Trypanosoma cruzi TCDM_01651 – GTP-binding protein

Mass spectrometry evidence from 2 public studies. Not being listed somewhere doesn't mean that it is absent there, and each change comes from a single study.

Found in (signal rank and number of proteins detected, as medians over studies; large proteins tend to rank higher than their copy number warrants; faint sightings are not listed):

• cultured cells	#1400 of 3400 (2 studies, 1200 to 1700)

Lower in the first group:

• Trypanosoma cruzi Sylvio X10 metacyclic trypomastigotes purified from culture vs Trypanosoma cruzi Sylvio X10 epimastigotes from axenic culture | metacyclic trypomastigotes vs epimastigotes | 1.4-fold (n=4)
• Trypanosoma cruzi Sylvio X10 amastigotes purified from infected H9-C2 cardiomyocyte cultures vs Trypanosoma cruzi Sylvio X10 epimastigotes from axenic culture | amastigotes vs epimastigotes | 4.2-fold (n=4)
• Trypanosoma cruzi Sylvio X10 cell culture-derived trypomastigotes from infected H9-C2 cardiomyocyte cultures vs Trypanosoma cruzi Sylvio X10 epimastigotes from axenic culture | cell-derived trypomastigotes vs epimastigotes | 1.7-fold (n=4)